== queF – NADPH-dependent 7-cyano-7-deazaguanine reductase in Pseudomonas aeruginosa ==

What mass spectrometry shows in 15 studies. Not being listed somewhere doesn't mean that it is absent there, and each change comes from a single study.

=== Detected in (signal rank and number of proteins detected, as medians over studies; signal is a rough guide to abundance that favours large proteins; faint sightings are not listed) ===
* pellicle biofilm: no. 710 of 1800 (1 study)
* cultured cells (Pseudomonas aeruginosa with Pseudomonas phage phiKZ): no. 1400 of 3300 (1 study)
* cultured cells: no. 1300 of 2800 (14 studies, middle half 1100 to 1400)
* intracellular in epithelial cells (Pseudomonas aeruginosa with Homo sapiens): no. 2500 of 4200 (1 study)
* cultured cells (Pseudomonas aeruginosa with Pseudomonas phage WCHPA-P1): no. 2300 of 3400 (1 study)